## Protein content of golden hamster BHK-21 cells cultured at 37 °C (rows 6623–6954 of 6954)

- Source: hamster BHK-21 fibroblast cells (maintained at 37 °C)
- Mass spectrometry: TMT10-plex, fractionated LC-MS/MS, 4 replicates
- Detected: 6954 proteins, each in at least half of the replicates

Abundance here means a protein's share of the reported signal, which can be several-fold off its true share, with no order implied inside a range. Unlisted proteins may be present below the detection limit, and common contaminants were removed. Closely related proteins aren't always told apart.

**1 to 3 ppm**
- Acyl-CoA synthetase family member 4 isoform X2 (Aasdh)
- ATP-binding cassette sub-family A member 1 isoform X2 (Abca1)
- Protein ABHD17A isoform X2 (Abhd17a)
- Tyrosine-protein kinase (Abl1)
- Costars family protein ABRACL (Abracl)
- Adenylosuccinate synthetase isozyme 1 (Adssl1)
- Angiogenic factor with G patch and FHA domains 1 (Aggf1)
- Alpha-ketoglutarate-dependent dioxygenase alkB homolog 4 isoform X2 (Alkbh4)
- Angiomotin-like protein 2 isoform X2 (Amotl2)
- Ankyrin-1 isoform X18 (Ank1)
- RBR-type E3 ubiquitin transferase (Ankib1)
- Ankyrin repeat domain-containing protein 30A isoform X6 (Ankrd30a)
- Ankyrin repeat and SAM domain-containing protein 1A isoform X4 (Anks1a)
- Ankyrin repeat and SAM domain-containing protein 3 isoform X3 (Anks3)
- Anoctamin (Ano8)
- AP-2 complex subunit alpha (Ap2a2)
- AP complex subunit beta (Ap4b1)
- ADP-ribosylation factor GTPase-activating protein 3 (Arfgap3)
- Rho GTPase-activating protein 31 (Arhgap31)
- Rho GTPase-activating protein 9 (Arhgap9)
- ADP-ribosylation factor-like protein 13B isoform X2 (Arl13b)
- Aryl hydrocarbon receptor nuclear translocator (arnt)
- Armadillo repeat protein deleted in velo-cardio-facial syndrome isoform X5 (Arvcf)
- Phospholipid-transporting ATPase (Atp10d)
- BCL2-associated agonist of Cell death isoform X2 (Bad)
- BRCA1-associated RING domain protein 1 isoform X3 (Bard1)
- Bromodomain adjacent to zinc finger domain protein 2B (Baz2b)
- Bardet-Biedl syndrome 2 protein homolog (Bbs2)
- 3'(2') 5'-bisphosphate nucleotidase 1 (Bpnt1)
- Probable splicing factor YJU2B (Ccdc130)
- G2/mitotic-specific cyclin-B2 (Ccnb2)
- Centriolar coiled-coil protein of 110 kDa isoform X4 (Ccp110)
- M-phase inducer phosphatase (Cdc25c)
- Ubiquitin-conjugating enzyme E2 R1 (Cdc34)
- non-specific serine/threonine protein kinase (Cdc42bpg)
- Cell division control protein 45 homolog (Cdc45)
- Centrosomal protein of 63 kDa (Cep63)
- Calcium and integrin-binding protein 1 (Cib1)
- Chemokine-like factor (Cklf)
- CKLF-like MARVEL transmembrane domain-containing protein 7 (Cmtm7)
- Collagen alpha-1(II) chain (Col2a1)
- Coordinator of PRMT5 and differentiation stimulator (Coprs)
- non-specific serine/threonine protein kinase (Csnk1e)
- non-specific serine/threonine protein kinase (Csnk1g2)
- Casein kinase I isoform gamma-3 (Csnk1g3)
- CUE domain-containing protein 1 (Cuedc1)
- MICOS complex subunit MIC13 (CUNH19orf70)
- UPF0489 protein C5orf22 homolog isoform X1 (CUNH5orf22)
- Homeobox protein cut-like (Cux2)
- CCN family member 1 (Cyr61)
- Protein dopey-2 isoform X5 (Dopey2)
- Denticleless protein homolog (Dtl)
- Dynein light chain Tctex-type 1 (Dynlt1)
- alpha-1 2-Mannosidase (Edem1)
- Endonuclease/exonuclease/phosphatase family domain-containing protein 1 (Eepd1)
- EF-hand calcium-binding domain-containing protein 7 (Efcab7)
- Ectonucleoside triphosphate diphosphohydrolase 7 isoform X3 (Entpd7)
- DNA repair protein complementing XP-G cells (Ercc5)
- N-acetyltransferase ESCO1 (Esco1)
- Protein FAM160A1 isoform X3 (Fam160a1)
- Protein FAM185A isoform X2 (Fam185a)
- Protein FAM193B isoform X2 (Fam193b)
- FAST kinase domain-containing protein 3 mitochondrial isoform X2 (Fastkd3)
- F-box/LRR-repeat protein 12 (Fbxl12)
- F-box only protein 5 (Fbxo5)
- Protein fem-1 homolog A (Fem1a)
- FYVE RhoGEF and PH domain-containing protein 1 (Fgd1)
- Fidgetin-like protein 1 (Fignl1)
- Filamin-A-interacting protein 1 isoform X2 (Filip1)
- Beta-galactosidase-1-like protein (Glb1l)
- Glycerol-3-phosphate acyltransferase 3 (Gpat3)
- GTP-binding protein 2 isoform X2 (Gtpbp2)
- HAUS augmin-like complex subunit 8 (Haus8)
- Histone deacetylase (Hdac7)
- Hepatoma-derived growth factor-related protein 2 (Hdgfl2)
- Heterogeneous nuclear ribonucleoproteins A2/B1 (Hnrnpa2b1)
- Little elongation complex subunit 1 isoform X1 (Ice1)
- Interferon alpha/beta receptor 1 (Ifnar1)
- Intraflagellar transport protein 88 homolog (Ift88)
- Transcription factor JunD (Jund)
- BTB/POZ domain-containing protein KCTD9 isoform X2 (Kctd9)
- Uncharacterized protein KIAA0355 homolog (Kiaa0355)
- DENN domain-containing protein 11 (Kiaa1147)
- Kinesin-like protein KIF17 isoform X5 (Kif17)
- Kinesin-like protein (Kif18b)
- Kinesin-like protein (Kif3c)
- Kelch domain-containing protein 10 (Klhdc10)
- krev interaction trapped protein 1 (Krit1)
- Low density lipoprotein receptor adapter protein 1 (Ldlrap1)
- Alpha-actinin-2 (LOC101822458)
- RNA-binding protein 4B (LOC101822619)
- Fas apoptotic inhibitory molecule 1 isoform X3 (LOC101822838)
- Aldehyde dehydrogenase 1A1 (LOC101822890)
- Protein FAM135A-like (LOC101823091)
- Splicing factor suppressor of white-apricot homolog (LOC101824511)
- Zinc finger protein 431-like (LOC101827181)
- Metallothionein (LOC101828737)
- BMP-2-inducible protein kinase (LOC101829320)
- Ubiquitin-conjugating enzyme E2 R1 (LOC101831582)
- Transforming protein RhoA-like isoform X1 (LOC101833518)
- Dynamin-1-like protein (LOC101835483)
- Plectin isoform X2 (LOC101836251)
- PHD finger protein 12 (LOC101837400)
- Zinc finger protein 383 isoform X5 (LOC101838546)
- Signal transducer and activator of transcription 5A (LOC101842510)
- Zinc finger protein 665-like isoform X2 (LOC101843983)
- Calcium-binding mitochondrial carrier protein SCaMC-3 (LOC106022054)
- Ubiquitin carboxyl-terminal hydrolase 48 (LOC106022757)
- Probable threonine--tRNA ligase 2 cytoplasmic (LOC106022858)
- Neuropathy target esterase-like (LOC106023077)
- Protein FAM76A (LOC110339844)
- Large ribosomal subunit protein eL33 (LOC110340547)
- acetyl-CoA C-acetyltransferase (LOC110343144)
- Uncharacterized protein LOC110343151 (LOC110343151)
- non-specific serine/threonine protein kinase (Lrrk2)
- U7 snRNA-associated Sm-like protein LSm11 (Lsm11)
- LysM and putative peptidoglycan-binding domain-containing protein 2 (Lysmd2)
- Membrane-associated guanylate kinase WW and PDZ domain-containing protein 3 (Magi3)
- Mitogen-activated protein kinase kinase kinase 3 (Map3k3)
- Methionine adenosyltransferase 2 subunit beta (Mat2b)
- Calcium uniporter protein (Mcub)
- DnaJ homolog subfamily B member 9 (MDG1)
- Microfibril-associated glycoprotein 3 (Mfap3)
- MAP kinase-interacting serine/threonine-protein kinase 1 (Mknk1)
- Matrix metalloproteinase-9 (Mmp9)
- Acyltransferase (Mogat2)
- MORC family CW-type zinc finger protein 4 (Morc4)
- MRG/MORF4L-binding protein (Mrgbp)
- MRN complex-interacting protein (Mrnip)
- Myogenic factor (Myod1)
- Nuclear prelamin A recognition factor (Narf)
- Nck-associated protein 1-like isoform X1 (Nckap1l)
- Nuclear receptor coactivator 6 isoform X4 (Ncoa6)
- Nuclear factor 1 (Nfia)
- Nephrocystin-1 isoform X4 (Nphp1)
- Nuclear receptor subfamily 2 group F member 6 (Nr2f6)
- Nucleoside diphosphate-linked moiety X motif 8 (Nudt8)
- Oxysterol-binding protein (Osbpl7)
- ubiquitinyl hydrolase 1 (Otud3)
- Pappalysin-1 (Pappa)
- Partitioning defective 6 homolog beta (Pard6b)
- Polycomb group RING finger protein 2 (Pcgf2)
- PCNA-associated factor (Pclaf)
- Programmed cell death protein 7 (Pdcd7)
- 6-phosphofructo-2-kinase/fructose-2 6-bisphosphatase 4 isoform X3 (Pfkfb4)
- GPI transamidase component PIG-T isoform X2 (Pigt)
- Protein PIMREG (Pimreg)
- RING-type E3 ubiquitin transferase (Pja2)
- Homeobox protein PKNOX1 isoform X2 (Pknox1)
- Plakophilin-1 isoform X1 (Pkp1)
- Protein phosphatase 1M isoform X1 (Ppm1m)
- Zinc finger protein (Prdm5)
- 5'-AMP-activated protein kinase subunit beta-2 isoform X1 (Prkab2)
- 5'-AMP-activated protein kinase subunit gamma-2 isoform X3 (Prkag2)
- Proline-rich protein 11 (Prr11)
- Proline-rich protein 14 isoform X3 (Prr14)
- Paired mesoderm homeobox protein 1 isoform X2 (Prrx1)
- Phosphatidylserine synthase (Ptdss2)
- Prostate tumor-overexpressed gene 1 protein (Ptov1)
- protein-tyrosine-phosphatase (Ptprj)
- PWWP domain-containing protein 2B isoform X2 (Pwwp2b)
- Alpha-1 4 glucan phosphorylase (Pygm)
- Ras-related protein Rab-8B (Rab8b)
- RAF proto-oncogene serine/threonine-protein kinase (Raf1)
- Rap guanine nucleotide exchange factor 6 isoform X11 (Rapgef6)
- RING-type E3 ubiquitin transferase (Rc3h2)
- Rho-related GTP-binding protein RhoQ (Rhoq)
- RING-type E3 ubiquitin transferase (Rlim)
- RING finger protein 145 (Rnf145)
- RING-type E3 ubiquitin transferase (Rnf169)
- E3 ubiquitin-protein ligase RNF6 (Rnf6)
- X-linked retinitis pigmentosa GTPase regulator isoform X4 (Rpgr)
- Protein RRNAD1 isoform X1 (Rrnad1)
- Rhotekin isoform X1 (Rtkn)
- Suppressor APC domain-containing protein 2 (Sapcd2)
- Serologically defined colon cancer antigen 8 isoform X4 (Sdccag8)
- Shugoshin 2 (Sgo2)
- Sphingosine-1-phosphate phosphatase 1 (Sgpp1)
- Small glutamine-rich Tetratricopeptide repeat-containing protein beta (Sgtb)
- SH2B adapter protein 1 (Sh2b1)
- SH3 and multiple ankyrin repeat domains protein 2 isoform X7 (Shank2)
- Protein SHQ1 homolog (Shq1)
- Protein Shroom2 isoform X2 (Shroom2)
- Suppressor of IKBKE 1 (Sike1)
- protein acetyllysine N-acetyltransferase (Sirt3)
- Zinc transporter 4 (Slc30a4)
- Transporter (Slc6a8)
- Sorting nexin-24 (Snx24)
- Ankyrin repeat domain-containing protein SOWAHC (Sowahc)
- Sprouty-related EVH1 domain-containing protein 1 (Spred1)
- Double-stranded RNA-binding protein Staufen homolog 1 isoform X1 (Stau1)
- Transcription initiation factor TFIID subunit 2 (Taf2)
- Transcription initiation factor TFIID subunit 8 (Taf8)
- TBC1 domain family member 1 isoform X3 (Tbc1d1)
- TBC1 domain family member 20 (Tbc1d20)
- TCF3 fusion partner (Tfpt)
- Nucleolysin TIA-1 isoform X2 (Tia1)
- TM2 domain-containing protein 2 (Tm2d2)
- Transmembrane channel-like protein (Tmc6)
- E3 ubiquitin-protein ligase TM129 (Tmem129)
- Transmembrane protein 65 (Tmem65)
- Tumor necrosis factor receptor superfamily member 12A (Tnfrsf12a)
- Troponin I slow skeletal muscle isoform X3 (Tnni1)
- Tubulin polyglutamylase complex subunit 1 (Tpgs1)
- tRNA (uracil-O(2)-)-methyltransferase (Trmt44)
- TELO2-interacting protein 2 (Tti2)
- Tubulin beta chain (Tubb1)
- Splicing factor U2AF 26 kDa subunit (U2af1l4)
- Ubiquitin-associated protein 1 isoform X1 (Ubap1)
- Ubiquitin-conjugating enzyme E2 Q2 isoform X5 (Ube2q2)
- Ubinuclein-1 isoform X2 (Ubn1)
- Ubiquitin carboxyl-terminal hydrolase (Uchl5)
- non-specific serine/threonine protein kinase (Ulk3)
- Protein unc-13 homolog D (Unc13d)
- Vang-like protein 2 (Vangl2)
- WD repeat and FYVE domain-containing protein 2 (Wdfy2)
- WD repeat-containing protein 53 (Wdr53)
- WD repeat-containing protein 60 isoform X4 (Wdr60)
- WAS/WASL-interacting protein family member 2 (Wipf2)
- Zinc finger protein 219 isoform X2 (Znf219)
- Zinc finger protein 414 (Znf414)
- Zinc finger protein 428 (Znf428)
- Zinc finger protein 644 isoform X3 (Znf644)

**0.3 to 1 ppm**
- medium-chain acyl-CoA ligase (Acsm5)
- receptor protein serine/threonine kinase (Acvr1b)
- AMME syndrome candidate gene 1 protein (Ammecr1)
- AMMECR1-like protein isoform X3 (Ammecr1l)
- Ankyrin repeat domain-containing protein 49 (Ankrd49)
- Amyloid beta A4 precursor protein-binding family A member 1 isoform X3 (Apba1)
- ADP-ribosylation factor (Arf1)
- ADP-ribosylation factor (Arf3)
- Histone-lysine N-methyltransferase ASH1L (Ash1l)
- Polycomb group protein ASXL2 isoform X2 (Asxl2)
- BAG family molecular chaperone regulator 4 isoform X2 (Bag4)
- Peripheral plasma membrane protein CASK isoform X5 (Cask)
- Cyclin-dependent kinase 16 (Cdk16)
- Centrosomal protein of 128 kDa isoform X3 (Cep128)
- Clustered mitochondria protein homolog (Cluh)
- Calnexin (CNX)
- Cyclic AMP-responsive element-binding protein 1 isoform X5 (Creb1)
- Protein CutA isoform X2 (Cuta)
- Dynein heavy chain 10 axonemal (Dnah10)
- Dedicator of cytokinesis protein 8 (Dock8)
- Protein downstream neighbor of Son (Donson)
- dual-specificity kinase (Dyrk1b)
- Enhancer of polycomb homolog (Epc2)
- Fanconi anemia group G protein isoform X2 (Fancg)
- Fibroblast growth factor receptor (Fgfr4)
- Feline leukemia virus subgroup C receptor-related protein 1 isoform X4 (Flvcr1)
- Forkhead box protein J3 isoform X3 (Foxj3)
- Dynein regulatory complex subunit 4 (Gas8)
- Gem-associated protein 8 (Gemin8)
- Transcription factor Jun (Jun)
- Kinesin-like protein (Kif2c)
- Lethal(3)malignant brain tumor-like protein 2 (L3mbtl2)
- Peptidyl-prolyl cis-trans isomerase (LOC101822920)
- Protein FAM135A (LOC101831722)
- H-2 class II histocompatibility antigen E-Q beta chain-like (LOC101834334)
- Melanoma-associated antigen B2-like (LOC101836831)
- L-lactate dehydrogenase (LOC101841250)
- HECT-type E3 ubiquitin transferase (LOC106022912)
- Protein FAM172A-like (LOC110339678)
- Leucine-rich repeat-containing protein 45 (Lrrc45)
- Mediator of RNA polymerase II transcription subunit 11 (Med11)
- Major facilitator superfamily domain-containing protein 6 isoform X1 (Mfsd6)
- Multiple PDZ domain protein isoform X15 (Mpdz)
- Myelin expression factor 2 isoform X1 (Myef2)
- Myoneurin isoform X3 (Mynn)
- Myb-like SWIRM and MPN domain-containing protein 1 (Mysm1)
- NEDD4-binding protein 2 isoform X2 (N4bp2)
- N-alpha-acetyltransferase 30 (Naa30)
- Nuclear receptor corepressor 2 isoform X2 (Ncor2)
- Protein Mis18-beta (Oip5)
- Polyhomeotic-like protein 3 isoform X3 (Phc3)
- protein kinase C (Pkn3)
- Popeye domain-containing protein 3 (Popdc3)
- Inositol hexakisphosphate and diphosphoinositol-pentakisphosphate kinase (Ppip5k1)
- Protein kinase C delta type (Prkcd)
- Proline and serine-rich protein 1 (Proser1)
- PX domain-containing protein 1 isoform X2 (Pxdc1)
- Peroxisomal membrane protein 4 (Pxmp4)
- Rab11 family-interacting protein 3 (Rab11fip3)
- REST corepressor 2 (Rcor2)
- Ral guanine nucleotide dissociation stimulator-like 2 isoform X2 (Rgl2)
- Ribonucleoside-diphosphate reductase subunit M2 B isoform X2 (Rrm2b)
- Reticulon (Rtn1)
- Secernin-3 (Scrn3)
- Protein Shroom3 (Shroom3)
- Solute carrier family 35 member B1 (Slc35b1)
- Solute carrier family 40 member (Slc40a1)
- SMC5-SMC6 complex localization factor protein 2 isoform X3 (Slf2)
- Mothers against decapentaplegic homolog (Smad1)
- SET and MYND domain-containing protein 4 (Smyd4)
- Transforming acidic coiled-coil-containing protein 3 isoform X2 (Tacc3)
- Tectonin beta-propeller repeat-containing protein 1 (Tecpr1)
- Transforming growth factor-beta receptor-associated protein 1 (Tgfbrap1)
- Transmembrane protein 135 (Tmem135)
- Short transient receptor potential channel 1 (Trpc1)
- Ubiquitin carboxyl-terminal hydrolase (Usp1)
- WD repeat SAM and U-box domain-containing protein 1 (Wdsub1)
- Zinc finger protein 385A isoform X5 (Znf385a)
- Zinc finger protein 629 isoform X2 (Znf629)
- DNA-directed RNA polymerase subunit (Znrd1)

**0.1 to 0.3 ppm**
- Dystrophin (Dmd)
- Glutamyl-tRNA(Gln) amidotransferase subunit C mitochondrial (Gatc)
- Leukocyte receptor cluster member 1 (Leng1)
- ADP-ribosylation factor (LOC101830505)
- Zinc finger protein 180 isoform X3 (LOC101841510)
- Tumor protein D54 (LOC106022881)
- Leucine-rich repeat-containing protein 1 (Lrrc1)
- non-specific serine/threonine protein kinase (Map4k3)
- Nuclear receptor-interacting protein 1 (Nrip1)
- Oxysterol-binding protein (Osbpl10)
- Pleckstrin homology domain-containing family M member 3 isoform X2 (Plekhm3)
- Protein fantom isoform X2 (Rpgrip1l)
- Transcription factor E2-alpha (Tcf3)

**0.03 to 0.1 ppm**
- DNA-directed RNA polymerase III subunit RPC9 (Crcp)
- general transcription factor II-I repeat domain-containing protein 2-like (LOC101842542)
- Mitochondrial Rho GTPase 1-like (LOC110339975)
- MBT domain-containing protein 1 (Mbtd1)
- Nidogen-1 (Nid1)
- E3 SUMO-protein ligase PIAS1 isoform X2 (Pias1)
- Presenilin (Psen2)
- Pygopus homolog 2 (Pygo2)
- Signal-induced proliferation-associated protein 1 (Sipa1)
- Thrombospondin-2 (Thbs2)
- Tubulin alpha chain (Tubal3)
- Zinc finger CCCH domain-containing protein 6 isoform X3 (Zc3h6)

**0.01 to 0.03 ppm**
- ATPase family AAA domain-containing protein 2B (Atad2b)
- Muscleblind-like protein 2 isoform X6 (Mbnl2)

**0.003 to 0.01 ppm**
- Protein moonraker (Kiaa0753)

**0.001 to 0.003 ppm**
- Solute carrier family 12 member 4 isoform X1 (Slc12a4)